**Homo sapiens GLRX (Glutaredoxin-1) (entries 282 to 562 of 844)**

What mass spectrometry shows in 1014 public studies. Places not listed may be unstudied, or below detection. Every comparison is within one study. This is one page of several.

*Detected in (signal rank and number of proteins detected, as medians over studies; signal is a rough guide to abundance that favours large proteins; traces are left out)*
- RPMI-8226 cells; no. 1500 of 4900 (3 studies, 660 to 1600)
- coronary artery smooth muscle cells; no. 1300 of 3600 (2 studies)
- SNU-475 cells; no. 690 of 1000 (1 study)
- frontal cortex; no. 1400 of 4100 (3 studies, 900 to 1600)
- SUM159PT cells; no. 1700 of 6000 (4 studies, 1100 to 4700)
- HCA2 fibroblasts; no. 960 of 2000 (1 study)
- T-ALL cells; no. 1500 of 4800 (2 studies, 620 to 2400)
- mammary xenograft tumor (Homo sapiens with Mus musculus); no. 2000 of 8100 (1 study)
- bone marrow mesenchymal stem cells; no. 1200 of 2900 (2 studies, 630 to 1700)
- SD-1 cells; no. 1700 of 5700 (1 study)
- infected red blood cells (Plasmodium falciparum with Homo sapiens); no. 960 of 1900 (1 study)
- induced neurons; no. 1600 of 5400 (4 studies, 880 to 2100)
- NB4 cells; no. 1600 of 4900 (2 studies, 690 to 2400)
- parietal cortex; no. 1300 of 3700 (1 study)
- lymphoblastoid cells; no. 1300 of 3600 (2 studies, 820 to 1900)
- iPSC-derived microglia; no. 1600 of 4800 (4 studies, 410 to 2200)
- brain microvascular endothelial cells; no. 1600 of 4900 (5 studies, 1400 to 4200)
- ascending colon; no. 1100 of 2300 (1 study)
- surgical drain fluid; no. 920 of 1700 (1 study)
- H441 cells; no. 2000 of 7700 (2 studies, 1600 to 2400)
- intervertebral disc (Homo sapiens with Mycobacterium tuberculosis); no. 850 of 1400 (1 study)
- ACHN cells; no. 1300 of 3400 (1 study)
- tear fluid; no. 1300 of 3100 (4 studies, 470 to 1900)
- OPM-2 cells; no. 2100 of 8100 (1 study)
- bronchial epithelial cells; no. 1500 of 4600 (2 studies, 1100 to 2000)
- induced hepatocytes; no. 1800 of 5900 (1 study)
- lung tumor; no. 1600 of 4700 (5 studies, 810 to 1700)
- pancreatic tumor; no. 1600 of 5100 (4 studies, 970 to 2500)
- SW1463 cells; no. 2100 of 8600 (1 study)
- MRC-5 cells (Homo sapiens with Simian adenovirus Y25 with Severe acute respiratory syndrome coronavirus 2); no. 1800 of 5900 (1 study)
- intervertebral disc; no. 860 of 1400 (1 study)
- SK-N-BE(2)-C cells; no. 1600 of 4700 (1 study)
- choroid plexus organoids; no. 1900 of 6300 (1 study)
- pelvis bone marrow; no. 1700 of 5500 (1 study)
- oral squamous cell carcinoma tissue; no. 970 of 1700 (1 study)
- MO3.13 cells; no. 1200 of 2600 (2 studies, 1100 to 1300)
- Mast97 cells; no. 2200 of 8700 (1 study)
- hepatic stellate cells; no. 1900 of 6400 (1 study)
- HSB-2 cells; no. 1400 of 3300 (1 study)
- H4 neuroglioma cells; no. 1400 of 3500 (1 study)
- ECRF24 cells; no. 1400 of 3300 (1 study)
- SK-MEL-2 cells; no. 2000 of 6600 (1 study)
- Caco-2 cells; no. 1700 of 4900 (4 studies, 480 to 3100)
- astrocytes; no. 1400 of 3200 (2 studies, 1100 to 1600)
- ReN-derived astrocytes; no. 1200 of 2300 (1 study)
- paraganglioma; no. 1400 of 3500 (1 study)
- adipocytes; no. 1300 of 3000 (1 study)
- skin; no. 1200 of 2400 (12 studies, middle half 450 to 1900)
- SK-MEL-28 cells; no. 2500 of 11000 (1 study)
- gastric tumor tissue immune cells; no. 990 of 1600 (1 study)
- MRC-5 cells; no. 1500 of 3500 (3 studies, 710 to 2000)
- cardiac microtissue; no. 1400 of 3300 (1 study)
- hepatic progenitor cells; no. 1400 of 3400 (1 study)
- enteroids; no. 2000 of 6300 (1 study)
- CD34+ bone marrow cells; no. 1600 of 4100 (1 study)
- urinary bladder; no. 1700 of 4600 (1 study)
- colon; no. 1700 of 4400 (6 studies, 860 to 2200)
- colon goblet cells; no. 2100 of 6800 (1 study)
- AsPC-1 cells; no. 1900 of 5300 (2 studies, 1400 to 2400)
- SNU-C5 cells (Homo sapiens with Escherichia coli); no. 2500 of 9100 (1 study)
- tumor; no. 2000 of 6200 (1 study)
- T24 cells; no. 2000 of 6100 (2 studies, 700 to 3300)
- honeycomb cyst airway; no. 1500 of 3500 (1 study)
- glomerulus; no. 1100 of 1900 (3 studies, 530 to 1300)
- outer annulus fibrosus; no. 1000 of 1500 (1 study)
- coronary artery endothelial cells; no. 1600 of 3900 (4 studies, 740 to 2400)
- HPAF-II cells; no. 1400 of 2700 (1 study)
- LM3 cells; no. 1900 of 5300 (1 study)
- placental villi (Homo sapiens with Zika virus); no. 1500 of 3200 (1 study)
- dentate gyrus; no. 1800 of 4900 (1 study)
- SK-OV-3 cells; no. 1400 of 2800 (2 studies, 830 to 1900)
- cartilage chondrocytes; no. 1500 of 3100 (1 study)
- thyroid gland; no. 1700 of 4000 (3 studies, 780 to 1900)
- liver sinusoidal endothelial cells; no. 2200 of 6800 (1 study)
- U937 cells; no. 1900 of 5400 (6 studies, 1000 to 4400)
- left atrial appendage; no. 1200 of 2200 (1 study)
- MV4-11 cells; no. 2100 of 6300 (6 studies, 1300 to 3000)
- SU-DIPGXIII cells; no. 1400 of 2600 (1 study)
- HMC3 cells; no. 2400 of 8200 (1 study)
- 2102Ep cells; no. 1500 of 3200 (1 study)
- A549 cells (Homo sapiens with Influenza A virus); no. 2300 of 7100 (4 studies, 760 to 5800)
- H4 cells; no. 1900 of 5100 (1 study)
- cultured adipocytes; no. 2100 of 6000 (1 study)
- epithelial cells; no. 1500 of 2900 (1 study)
- cardiac organoids; no. 2000 of 5200 (2 studies, 1900 to 2100)
- SNU-C5 cells; no. 2400 of 8000 (1 study)
- pancreatic islets; no. 2000 of 5200 (2 studies, 1700 to 2300)
- monocytes (Homo sapiens with Zika virus); no. 1500 of 2800 (1 study)
- white matter; no. 1700 of 3600 (3 studies, 900 to 2900)
- OCI-AML2 cells; no. 2000 of 5200 (2 studies, 1500 to 2500)
- EA.hy926 cells; no. 2500 of 7900 (2 studies, 2200 to 2700)
- lung alveoli; no. 1200 of 1700 (1 study)
- Caki-1 cells; no. 1600 of 3400 (1 study)
- Tig120 fibroblasts; no. 1700 of 3500 (1 study)
- placental villi; no. 1600 of 3200 (1 study)
- SUIT-2 cells; no. 1300 of 2100 (1 study)
- HepAD38 cells; no. 1900 of 4400 (1 study)
- MAST109 cells; no. 2700 of 8700 (1 study)
- Mono-Mac-6 cells; no. 2200 of 6000 (1 study)
- internal thoracic artery endothelial cells; no. 1600 of 3000 (1 study)
- MOLM-13 cells; no. 2200 of 5800 (3 studies, 550 to 3400)
- PC-3 and PC-3M cells; no. 1500 of 2600 (1 study)
- myotubes; no. 1500 of 2500 (3 studies, 970 to 3300)
- trophectoderm stem cells; no. 1600 of 3000 (1 study)
- nasal mucosa; no. 1800 of 4000 (1 study)
- A549-ACE2 cells; no. 2100 of 5400 (2 studies, 1100 to 3200)
- sensorimotor cortex; no. 1700 of 3200 (1 study)
- brain; no. 2000 of 4500 (4 studies, 890 to 3300)
- fibroblastic foci; no. 1500 of 2700 (1 study)
- WPMY-1 cells; no. 1600 of 3100 (1 study)
- SiHa cells (Homo sapiens with Human papillomavirus type 16); no. 1800 of 3900 (1 study)
- mitral valve; no. 1600 of 3000 (1 study)
- middle temporal gyrus; no. 1700 of 3200 (1 study)
- PLB-985 cells; no. 2300 of 5900 (1 study)
- KMS-34 cells; no. 2000 of 4700 (1 study)
- cerebral cortex; no. 2200 of 5500 (5 studies, 1400 to 3000)
- colon organoids; no. 2600 of 7500 (1 study)
- blood platelets; no. 1600 of 3000 (2 studies, 1300 to 2000)
- prostate tumor orthograft (Homo sapiens with Mus musculus); no. 1600 of 3000 (1 study)
- ovarian tumor; no. 2600 of 7300 (3 studies, 2400 to 2600)
- HEK293T cells; no. 2400 of 6300 (20 studies, middle half 1800 to 3400)
- HFF-1 cells (Homo sapiens with Human betaherpesvirus 5); no. 2200 of 5100 (1 study)
- transplanted colon organoids; no. 2500 of 6700 (1 study)
- teratoma; no. 1800 of 3400 (1 study)
- HCT116 cells; no. 2300 of 5700 (27 studies, middle half 1600 to 3200)
- HK-2 cells; no. 2100 of 4600 (2 studies, 1200 to 3000)
- UT-7 cells; no. 2300 of 5900 (1 study)
- HL-60 cells; no. 2200 of 5400 (3 studies, 120 to 3700)
- A549-ACE2 cells (Homo sapiens with Severe acute respiratory syndrome coronavirus 2); no. 2300 of 5400 (2 studies, 1100 to 3400)
- DKFZ-BT66 cells; no. 2300 of 5700 (1 study)
- liver spheroids; no. 1900 of 3700 (2 studies, 880 to 2900)
- CaOV3 cells; no. 2200 of 5000 (1 study)
- primary hepatocytes; no. 2200 of 4900 (3 studies, 600 to 2600)
- sperm; no. 2200 of 5000 (5 studies, 1000 to 3300)
- premotor cortex; no. 1900 of 3700 (1 study)
- ES-2 cells; no. 2100 of 4800 (1 study)
- prostate cancer cells; no. 2400 of 5800 (2 studies, 1100 to 3700)
- HPB-ALL cells; no. 1800 of 3200 (1 study)
- pancreatic neuroendocrine neoplasm; no. 2600 of 7000 (1 study)
- A549-hACE2 cells; no. 2600 of 6700 (1 study)
- acute myeloid leukemia cells; no. 2000 of 4300 (1 study)
- AC16 cells; no. 2500 of 6500 (2 studies, 1700 to 3400)
- MDA-MB-231 cells; no. 2000 of 4100 (24 studies, middle half 1600 to 2600)
- glioblastoma tumor; no. 1800 of 3100 (1 study)
- SU.86.86 cells; no. 2800 of 7900 (1 study)
- AC16 cells (Homo sapiens with Severe acute respiratory syndrome coronavirus 2); no. 2100 of 4400 (1 study)
- HK-2 cells (Homo sapiens with Severe acute respiratory syndrome coronavirus 2); no. 2100 of 4300 (1 study)
- pericytes (Homo sapiens with Severe acute respiratory syndrome coronavirus 2); no. 2600 of 6500 (1 study)
- luminal progenitor cells; no. 2500 of 5800 (1 study)
- HBEC3-KT cells; no. 2200 of 4600 (1 study)
- LM2 cells; no. 2800 of 7400 (1 study)
- U1 cells (Homo sapiens with Human immunodeficiency virus 1); no. 2600 of 6400 (1 study)
- pancreatic cancer cells; no. 2600 of 6300 (1 study)
- RC-K8 cells; no. 2900 of 7800 (1 study)
- Huh-7 Lunet cells; no. 1700 of 2700 (1 study)
- peripheral blood leukemia cells; no. 2500 of 5600 (3 studies, 1900 to 2800)
- pancreatic stroma; no. 2400 of 5300 (1 study)
- pericytes (Homo sapiens with Human immunodeficiency virus 1 with Severe acute respiratory syndrome coronavirus 2); no. 2600 of 6500 (1 study)
- endometrium; no. 2100 of 4000 (1 study)
- A549-hACE2 cells (Homo sapiens with Severe acute respiratory syndrome coronavirus 2); no. 2700 of 6700 (1 study)
- olfactory mucosa; no. 1900 of 3300 (1 study)
- H9 embryonic stem cells; no. 2200 of 4600 (1 study)
- A375 cells; no. 2600 of 6100 (10 studies, middle half 2000 to 3700)
- esophagus; no. 2500 of 5900 (2 studies, 2300 to 2800)
- A-498 cells; no. 2400 of 5300 (2 studies, 1300 to 3600)
- NALM-6 cells; no. 3000 of 8100 (1 study)
- HFFF2 cells; no. 2700 of 6700 (1 study)
- exocrine pancreas parenchyma; no. 1600 of 2500 (1 study)
- patient-derived glioblastoma cells; no. 2100 of 4100 (1 study)
- 143B cells; no. 2200 of 4500 (1 study)
- PL-21 cells; no. 2500 of 5700 (1 study)
- colorectal cancer organoids; no. 2600 of 6200 (3 studies, 1600 to 4000)
- LX-2 cells; no. 2900 of 7300 (2 studies, 2200 to 3600)
- prostate cancer organoids; no. 2800 of 7100 (1 study)
- tumor pericytes; no. 2500 of 5600 (1 study)
- MelJuSo cells; no. 2800 of 6700 (1 study)
- WI-38 cells; no. 1700 of 2500 (1 study)
- iPSC-derived astrocytes; no. 2800 of 6900 (3 studies, 2400 to 4500)
- MD55A3 cells; no. 3000 of 7700 (1 study)
- Ewing sarcoma cells; no. 2900 of 7300 (1 study)
- THP-1 cells (Homo sapiens with Mycobacterium marinum); no. 1900 of 3100 (1 study)
- placenta barrier model; no. 2900 of 7000 (1 study)
- EOL-1 cells; no. 2700 of 5900 (1 study)
- fibroblasts; no. 2600 of 5700 (4 studies, 1300 to 4800)
- cytotrophoblast progenitor cells; no. 1900 of 2900 (1 study)
- Kasumi-1 cells; no. 2300 of 4500 (3 studies, 1500 to 3000)
- pluripotent stem cell-derived neurons; no. 2200 of 4100 (1 study)
- BEAS-2B cells; no. 2500 of 5100 (2 studies, 1100 to 4000)
- EBC-1 cells; no. 2500 of 5000 (2 studies, 1900 to 3000)
- MCF10A cells; no. 3000 of 7200 (5 studies, 1500 to 4400)
- fibroblasts (Homo sapiens with human cytomegalovirus); no. 2900 of 6600 (1 study)
- Caki-2 cells; no. 2000 of 3300 (1 study)
- PNT1A cells; no. 2600 of 5300 (1 study)
- MM6 cells; no. 2800 of 5900 (1 study)
- HFFF2 cells (Homo sapiens with Human betaherpesvirus 5); no. 3000 of 6800 (1 study)
- SK-N-SH cells (Homo sapiens with Severe acute respiratory syndrome coronavirus 2); no. 2400 of 4600 (1 study)
- H1299 cells; no. 2800 of 5900 (2 studies, 2100 to 3500)
- DLD-1 cells; no. 2500 of 4600 (7 studies, 1300 to 4500)
- prefrontal cortex; no. 2600 of 5100 (2 studies, 930 to 4200)
- hippocampal graft (Homo sapiens with Mus musculus); no. 3200 of 7600 (1 study)
- cerebral organoids; no. 2900 of 6500 (6 studies, 1300 to 4400)
- synovial membrane; no. 3000 of 7000 (1 study)
- Caco-2 cells (Homo sapiens with Severe acute respiratory syndrome coronavirus 2); no. 2500 of 4900 (3 studies, 2500 to 3300)
- H1792 cells; no. 2000 of 2900 (1 study)
- cortical organoids; no. 2800 of 6100 (1 study)
- pancreas; no. 2900 of 6300 (2 studies, 1700 to 4100)
- HFFF-TERT fibroblasts (Homo sapiens with Human betaherpesvirus 5); no. 3200 of 7800 (1 study)
- adipose-derived stem cells; no. 2000 of 3100 (1 study)
- THP-1 cells; no. 2800 of 5500 (10 studies, middle half 2700 to 3000)
- pancreatic duct-like organoids; no. 2700 of 5200 (2 studies, 2600 to 2800)
- WM239A cells; no. 3200 of 7200 (1 study)
- LS180 cells; no. 3900 of 11000 (1 study)
- muscle-tendon tissue; no. 2100 of 3000 (1 study)
- HPAC cells; no. 3000 of 6100 (1 study)
- OCI-AML3 cells; no. 2600 of 4300 (3 studies, 2200 to 3200)
- ML-2 cells; no. 3000 of 5800 (1 study)
- oral squamous cell carcinoma; no. 2600 of 4600 (1 study)
- lung microvascular endothelial cells; no. 2700 of 4600 (1 study)
- umbilical vein endothelial cells; no. 2900 of 5600 (4 studies, 1500 to 3600)
- AML blasts; no. 3000 of 5800 (2 studies, 1500 to 4500)
- THP-1 macrophages (Homo sapiens with Vaccinia virus); no. 3300 of 7200 (1 study)
- medulloblastoma tumor; no. 3600 of 8300 (1 study)
- Purkinje cells; no. 2300 of 3400 (1 study)
- TT cells; no. 3600 of 8100 (1 study)
- hESC-derived organoids; no. 3400 of 7200 (1 study)
- medulloblastoma; no. 3500 of 7700 (2 studies)
- colon cancer cells; no. 3100 of 6100 (1 study)
- cultured cancer cells; no. 3700 of 8300 (1 study)
- NCI-H929 cells; no. 3700 of 8500 (1 study)
- cervical squamous cell carcinoma cells; no. 3200 of 6300 (1 study)
- SW480 and SW620 cells; no. 2400 of 3700 (1 study)
- peripheral blood AML blasts; no. 3000 of 5500 (1 study)
- HEL92.1.7 cells; no. 3100 of 5800 (1 study)
- skull bone marrow; no. 2700 of 4300 (1 study)
- HEK293A cells; no. 2700 of 4400 (1 study)
- NT2-D1 cells; no. 2800 of 4800 (1 study)
- A549 cells (Homo sapiens with Human adenovirus C serotype 5); no. 3100 of 5600 (1 study)
- vertebra bone marrow; no. 3000 of 5400 (1 study)
- THP-1 macrophages; no. 3000 of 5200 (8 studies, middle half 1400 to 3500)
- MDA-MB-468 cells; no. 3500 of 7000 (2 studies, 2100 to 4900)
- mesangial cells; no. 3400 of 6800 (1 study)
- brainstem; no. 2600 of 4000 (1 study)
- iPSC-derived neuronal cells; no. 3700 of 7600 (1 study)
- lymphoma cell lines; no. 4000 of 9100 (1 study)
- HFFF-TERT fibroblasts; no. 3500 of 6900 (2 studies, 2000 to 5000)
- THP-1 cells (Homo sapiens with Semliki Forest virus); no. 3000 of 4900 (1 study)
- HCCLM3 cells; no. 3200 of 5800 (1 study)
- HEK293 cells; no. 3400 of 6600 (22 studies, middle half 2500 to 3900)
- SW620 cells; no. 3800 of 7900 (1 study)
- A1847 cells; no. 2800 of 4400 (1 study)
- UM-UC-3 cells; no. 3100 of 5200 (1 study)
- SIG-M5 cells; no. 3300 of 5800 (1 study)
- OVCAR-8 cells; no. 3400 of 6000 (1 study)
- embryonic stem cells; no. 4000 of 8400 (2 studies, 2200 to 5800)
- MEG-01 cells; no. 3700 of 7400 (1 study)
- HFFF-TERT fibroblasts (Homo sapiens with Vaccinia virus); no. 3600 of 6900 (2 studies, 2300 to 5000)
- TEX cells; no. 3600 of 6800 (1 study)
- neural progenitor cells; no. 3700 of 7300 (3 studies, 1500 to 5200)
- GAMG cells; no. 3700 of 7000 (2 studies, 3500 to 3800)
- VCaP cells; no. 3700 of 7100 (1 study)
- Panc-1 cells; no. 3600 of 6800 (4 studies, 2700 to 5300)
- ERα-CALUX cells; no. 3000 of 4700 (1 study)
- gastric cancer cell lines; no. 3800 of 7500 (1 study)
- pericytes; no. 3600 of 6500 (1 study)
- HT-1080 cells; no. 4000 of 8200 (3 studies, 1100 to 4900)
- JHOC-5 cells; no. 3200 of 5100 (1 study)
- HT-29 cells; no. 4200 of 9100 (3 studies, 1700 to 5000)
- neural stem cells; no. 4100 of 8400 (2 studies, 1500 to 6600)
- Huh7 cells; no. 3800 of 7300 (8 studies, middle half 2900 to 4400)
- 1321N1 cells; no. 4700 of 11000 (1 study)
- KG-1 cells; no. 3500 of 6000 (1 study)
- SaOS-2 cells; no. 3300 of 5400 (2 studies, 1800 to 4900)
- SK-MEL-147 cells; no. 4100 of 8000 (1 study)
- valve interstitial cells; no. 4000 of 7600 (1 study)
- induced pluripotent stem cells; no. 4100 of 8000 (6 studies, 2200 to 5400)
- SK-MEL-239 cells; no. 3200 of 4700 (1 study)
- KCNR cells; no. 4300 of 8700 (1 study)
- SK-N-BE(2) cells (Homo sapiens with Human alphaherpesvirus 3); no. 3500 of 5600 (1 study)
- iPSC-derived neural cells; no. 4200 of 8300 (1 study)
- SK-N-BE(2) cells; no. 3800 of 6600 (2 studies, 3700 to 3800)
- peripheral blood mononuclear cells; no. 3700 of 6300 (3 studies, 450 to 4000)